Putative NAD(P)H nitroreductase YdjA (ydjA), Escherichia coli [P0ACY1]

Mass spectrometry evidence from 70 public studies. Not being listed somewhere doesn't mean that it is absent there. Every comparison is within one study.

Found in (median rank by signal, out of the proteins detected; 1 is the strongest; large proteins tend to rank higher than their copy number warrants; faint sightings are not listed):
  cultured cells (Escherichia coli with Escherichia phage hildybeyeler); #460 of 2400 (1 study)
  cultured cells (Escherichia coli with Eggerthella lenta); #370 of 1300 (1 study)
  cultured cells; #440 of 1600 (63 studies, middle half 350 to 570)
  cultured cells (Escherichia coli with Piromyces finnis); #430 of 1600 (1 study)
  biofilm; #580 of 2100 (2 studies, 460 to 710)
  adhered cells; #440 of 1000 (1 study)
  cultured cells (Escherichia coli with Escherichia virus T7); #1100 of 2700 (1 study)

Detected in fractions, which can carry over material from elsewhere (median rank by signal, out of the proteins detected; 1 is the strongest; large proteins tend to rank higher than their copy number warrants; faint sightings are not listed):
  cultured cells, soluble fraction; #310 of 2100 (1 study)
  cultured cells, insoluble fraction; #440 of 2000 (2 studies, 340 to 540)
  culture medium (Escherichia phage lambda with Escherichia coli); #440 of 1500 (1 study)

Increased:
  periplasmic hGH production (PhoA signal peptide) vs empty vector, in Escherichia coli W3110 Δrha cells carrying a rhamnose-inducible expression vector, grown in LB: 1.7-fold (n=3)
  aerobic vs anaerobic growth, wild type, in uropathogenic Escherichia coli CFT073 cells grown in MOPS glucose minimal medium: 1.8-fold (n=3)
  aerobic vs anaerobic growth, wild type, in Escherichia coli K-12 MG1655 cells grown in MOPS glucose minimal medium: 1.7-fold (n=3)
  exponential phase vs lag phase, in Escherichia coli K-12 DH5α cells grown in M9LB medium: 1.5-fold (n=3)
  evolved K4Me1 vs K4e parental strain, in engineered formatotrophic Escherichia coli K4 strains: 1.6-fold (n=3)
  evolved K4Me2 vs K4e parental strain, in engineered formatotrophic Escherichia coli K4 strains: 1.7-fold (n=3)

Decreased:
  nanopillar surface NW-850-5 vs smooth titanium control surface, in Escherichia coli K12 cells recovered from titanium discs after 24 h: 1.6-fold (n=3)
  early stationary phase vs exponential phase, in Escherichia coli K-12 DH5α cells grown in M9LB medium: 1.5-fold (n=3)
  nitroxoline-resistant mutant M10 vs wild type, in Escherichia coli ATCC 25922 grown to early stationary phase in Mueller-Hinton broth: 2.2-fold (n=4)
  5x rnpA49 amplification vs rnpA49 parent, both at 30 C, in Escherichia coli K-12 MG1655 cultures: 1.4-fold (n=2)
  5x rnpA49 amplification vs rnpA49 parent, both at 40 C, in Escherichia coli K-12 MG1655 cultures: 1.5-fold (n=2)
  corramycin (0.125x MIC) vs DMSO, in Escherichia coli ATCC 25922 cells grown in LB to early stationary phase: 2.1-fold (n=4)